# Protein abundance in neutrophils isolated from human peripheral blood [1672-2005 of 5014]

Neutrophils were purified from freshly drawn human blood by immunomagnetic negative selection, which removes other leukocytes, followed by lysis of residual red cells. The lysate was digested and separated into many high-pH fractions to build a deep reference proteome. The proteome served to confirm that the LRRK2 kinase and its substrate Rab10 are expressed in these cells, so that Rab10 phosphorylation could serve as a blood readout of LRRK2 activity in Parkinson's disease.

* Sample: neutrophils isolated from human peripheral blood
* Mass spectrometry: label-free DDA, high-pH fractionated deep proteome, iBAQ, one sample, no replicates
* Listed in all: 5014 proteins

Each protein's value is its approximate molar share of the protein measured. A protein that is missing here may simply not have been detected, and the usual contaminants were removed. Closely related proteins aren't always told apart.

* ADGRE5; 23 ppm
* SPG21; 23 ppm
* SEPTIN2; 23 ppm
* OGDH; 23 ppm
* SHMT1; 23 ppm
* RCC1; 23 ppm
* HLA-C; 23 ppm
* MYO9B; 23 ppm
* PDHA1; 23 ppm
* UQCR10; 23 ppm
* MOGS; 23 ppm
* PHKB; 23 ppm
* EIF4B; 23 ppm
* RAD21; 23 ppm
* CPT2; 23 ppm
* HOOK3; 23 ppm
* DNAJA2; 23 ppm
* UQCRH; 23 ppm
* ARSB; 23 ppm
* RPL22; 23 ppm
* HDAC2; 23 ppm
* STING1; 23 ppm
* EFTUD2; 23 ppm
* SMARCC2; 23 ppm
* NUDT16; 23 ppm
* AP3D1; 22 ppm
* ARPC5L; 22 ppm
* ECHS1; 22 ppm
* TSC22D4; 22 ppm
* PHKA2; 22 ppm
* AARS1; 22 ppm
* GBA1; 22 ppm
* ITPK1; 22 ppm
* VBP1; 22 ppm
* CERT1; 22 ppm
* PHKG2; 22 ppm
* RAP2B; 22 ppm
* LILRA5; 22 ppm
* UPF1; 22 ppm
* PDS5B; 22 ppm
* IGHM; 22 ppm
* EEA1; 22 ppm
* ASRGL1; 22 ppm
* CARS1; 22 ppm
* CRYZ; 22 ppm
* MX2; 22 ppm
* DDRGK1; 22 ppm
* CASP8; 22 ppm
* THRAP3; 22 ppm
* EIF3E; 22 ppm
* PRKAG1; 22 ppm
* RASGRP4; 22 ppm
* STX4; 22 ppm
* TIPRL; 22 ppm
* HNRNPLL; 21 ppm
* NRAS; 21 ppm
* SLCO4C1; 21 ppm
* PRKAA1; 21 ppm
* P2RY13; 21 ppm
* RPL32; 21 ppm
* CHORDC1; 21 ppm
* PRPSAP1; 21 ppm
* NRBF2; 21 ppm
* SEMA4A; 21 ppm
* CD14; 21 ppm
* MIX23; 21 ppm
* CUL4B; 21 ppm
* GBP1; 21 ppm
* PLCB2; 21 ppm
* SEC24C; 21 ppm
* RPL9; 21 ppm
* PXN; 21 ppm
* NDUFA7; 21 ppm
* CASP4; 21 ppm
* SNX6; 21 ppm
* PTP4A2; 21 ppm
* DPM1; 21 ppm
* NT5DC1; 21 ppm
* LILRB3; 21 ppm
* LRRC47; 21 ppm
* SORL1; 21 ppm
* GSPT1; 21 ppm
* AHCYL1; 21 ppm
* C1orf162; 21 ppm
* TOP2B; 21 ppm
* PRPF8; 21 ppm
* NDUFA2; 21 ppm
* ARID3A; 21 ppm
* NDUFS4; 21 ppm
* DNM1L; 21 ppm
* INPP1; 21 ppm
* IGF2R; 21 ppm
* PPP6R3; 20 ppm
* VPS18; 20 ppm
* DIAPH2; 20 ppm
* SMARCD2; 20 ppm
* FPR2; 20 ppm
* SLC27A2; 20 ppm
* ERGIC1; 20 ppm
* PFDN2; 20 ppm
* IAH1; 20 ppm
* CIAO2A; 20 ppm
* NAXE; 20 ppm
* LSM2; 20 ppm
* NHLRC3; 20 ppm
* TGFB1; 20 ppm
* TRADD; 20 ppm
* PDPK1/PDPK2P; 20 ppm
* PPP1R18; 20 ppm
* CGGBP1; 20 ppm
* LSM1; 20 ppm
* EML2; 20 ppm
* BORCS5; 20 ppm
* NDUFB1; 20 ppm
* DENND10/DENND10P1; 20 ppm
* SRSF10; 20 ppm
* GLRX3; 20 ppm
* NELFB; 20 ppm
* LAMTOR4; 20 ppm
* SF1; 20 ppm
* SERPINB9; 20 ppm
* XPO7; 20 ppm
* CLEC4D; 20 ppm
* ZBTB8OS; 19 ppm
* SLC35A4; 19 ppm
* TRAPPC4; 19 ppm
* QKI; 19 ppm
* SEC63; 19 ppm
* ISG15; 19 ppm
* MRI1; 19 ppm
* NAGA; 19 ppm
* ARPP19; 19 ppm
* GLA; 19 ppm
* BCL2L13; 19 ppm
* GPAT3; 19 ppm
* ACBD3; 19 ppm
* QARS1; 19 ppm
* BLOC1S4; 19 ppm
* PTPN7; 19 ppm
* ARL3; 19 ppm
* PPCDC; 19 ppm
* EPS15L1; 19 ppm
* PPP5C; 19 ppm
* CUL3; 19 ppm
* CCAR2; 19 ppm
* MAFG; 19 ppm
* SCRN2; 19 ppm
* SHOC2; 19 ppm
* SND1; 19 ppm
* AP3B1; 19 ppm
* ACADS; 19 ppm
* LPCAT1; 19 ppm
* PIK3AP1; 19 ppm
* STAM2; 19 ppm
* SRSF9; 19 ppm
* TICAM2/TMED7; 19 ppm
* FNTA; 19 ppm
* DDI2; 19 ppm
* PHPT1; 19 ppm
* PIK3CD; 19 ppm
* GLYR1; 19 ppm
* CXCR1; 19 ppm
* TES; 19 ppm
* STX5; 19 ppm
* PCBD1; 18 ppm
* RBM25; 18 ppm
* DNAJC3; 18 ppm
* WDR37; 18 ppm
* SGTB; 18 ppm
* HDAC1; 18 ppm
* PLGRKT; 18 ppm
* CRIP1; 18 ppm
* RPRD1B; 18 ppm
* ACAT1; 18 ppm
* NDUFB3; 18 ppm
* MARK2; 18 ppm
* WASHC5; 18 ppm
* MAP3K7CL; 18 ppm
* PTPN1; 18 ppm
* RWDD1; 18 ppm
* DDX46; 18 ppm
* CISD1; 18 ppm
* CARD8; 18 ppm
* CHMP2B; 18 ppm
* PLAUR; 18 ppm
* EPS15; 18 ppm
* SCFD1; 18 ppm
* STIM1; 18 ppm
* DOCK11; 18 ppm
* MPI; 18 ppm
* IARS1; 18 ppm
* FAM114A2; 18 ppm
* NDUFAF4; 18 ppm
* GGPS1; 18 ppm
* AIP; 18 ppm
* RBBP9; 18 ppm
* BAG1; 18 ppm
* GAK; 17 ppm
* ACSL4; 17 ppm
* NUP58; 17 ppm
* USP39; 17 ppm
* GCHFR; 17 ppm
* CXCL1; 17 ppm
* TRIM28; 17 ppm
* FKBP15; 17 ppm
* DENR; 17 ppm
* NUP43; 17 ppm
* FUCA1; 17 ppm
* SNAPIN; 17 ppm
* RNASEH2A; 17 ppm
* JAML; 17 ppm
* RPL36; 17 ppm
* PPP1CC; 17 ppm
* SSRP1; 17 ppm
* MANBA; 17 ppm
* PPP4C; 17 ppm
* LARS1; 17 ppm
* ACOT13; 17 ppm
* PRRC1; 17 ppm
* OSGEP; 17 ppm
* WASHC4; 17 ppm
* IGBP1; 17 ppm
* NECAP2; 17 ppm
* COASY; 17 ppm
* LACTB2; 17 ppm
* DKC1; 17 ppm
* TBC1D5; 17 ppm
* LCLAT1; 17 ppm
* TP53RK; 17 ppm
* DDX39A; 17 ppm
* GART; 17 ppm
* KBTBD11; 17 ppm
* IPCEF1; 17 ppm
* RAB37; 17 ppm
* PDK3; 17 ppm
* STAT5B; 17 ppm
* SRSF4; 17 ppm
* DNPEP; 17 ppm
* ECHDC1; 17 ppm
* CCDC93; 17 ppm
* IKBKB; 17 ppm
* CPT1A; 17 ppm
* VPS35L; 17 ppm
* RAB22A; 17 ppm
* TAGLN; 17 ppm
* ENTPD1; 17 ppm
* RUFY1; 17 ppm
* EIF3G; 17 ppm
* GABPB1; 17 ppm
* EMB; 17 ppm
* FARSA; 17 ppm
* VPS33B; 17 ppm
* KRT8; 16 ppm
* CLIC4; 16 ppm
* BRD4; 16 ppm
* MAGT1; 16 ppm
* LILRA2; 16 ppm
* ELMOD2; 16 ppm
* HLA-E; 16 ppm
* MYH11; 16 ppm
* DR1; 16 ppm
* VPS11; 16 ppm
* WASHC3; 16 ppm
* IRAG2; 16 ppm
* CHKB; 16 ppm
* ANK1; 16 ppm
* RBM4; 16 ppm
* LHPP; 16 ppm
* PDCD4; 16 ppm
* TOR1B; 16 ppm
* MAP3K2; 16 ppm
* PRDX4; 16 ppm
* RPL24; 16 ppm
* ELMO2; 16 ppm
* SEC24B; 16 ppm
* HS1BP3; 16 ppm
* CTBP1; 16 ppm
* NDUFA9; 16 ppm
* ARHGEF7; 16 ppm
* ATG5; 16 ppm
* CALU; 16 ppm
* ATE1; 16 ppm
* OSBPL8; 16 ppm
* RNASEH2C; 16 ppm
* GABPA; 16 ppm
* NEK7; 16 ppm
* GMPR2; 16 ppm
* ZAP70; 16 ppm
* PPP6C; 16 ppm
* CDK5RAP3; 16 ppm
* NPL; 16 ppm
* RPL35A; 16 ppm
* TANGO2; 16 ppm
* TRAPPC1; 16 ppm
* SEC61B; 16 ppm
* SELL; 16 ppm
* DDB1; 16 ppm
* EHD4; 16 ppm
* POFUT1; 16 ppm
* SF3A3; 16 ppm
* ABCF1; 16 ppm
* GPR84; 15 ppm
* MECP2; 15 ppm
* MARS1; 15 ppm
* MEFV; 15 ppm
* HDGFL2; 15 ppm
* NPEPL1; 15 ppm
* SPI1; 15 ppm
* RBM3; 15 ppm
* HCFC1; 15 ppm
* PRIM2; 15 ppm
* NDUFS3; 15 ppm
* CTPS1; 15 ppm
* HNRNPH2; 15 ppm
* WIPI1; 15 ppm
* C4BPA; 15 ppm
* PIP4K2B; 15 ppm
* GTPBP1; 15 ppm
* DDX19A/DDX19B; 15 ppm
* COPG2; 15 ppm
* RMDN1; 15 ppm
* IRAK3; 15 ppm
* MACROH2A2; 15 ppm
* TIAL1; 15 ppm
* AP1G2; 15 ppm
* TACC3; 15 ppm
* NDUFB10; 15 ppm
* STAG2; 15 ppm
* ACIN1; 15 ppm
* BLOC1S5; 15 ppm
* ZMPSTE24; 15 ppm
* GC; 15 ppm
* AGT; 15 ppm
* DRG1; 15 ppm